**XP_020946444.1 (sorting nexin-3 isoform X1), Sus scrofa**

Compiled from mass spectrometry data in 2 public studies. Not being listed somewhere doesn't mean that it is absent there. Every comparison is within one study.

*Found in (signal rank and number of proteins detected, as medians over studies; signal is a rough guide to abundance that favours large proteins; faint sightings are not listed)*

• muscle satellite cells — rank 710 of 2700 (1 study)
• heart — rank 970 of 1700 (1 study)
• skeletal muscle — rank 900 of 1400 (1 study)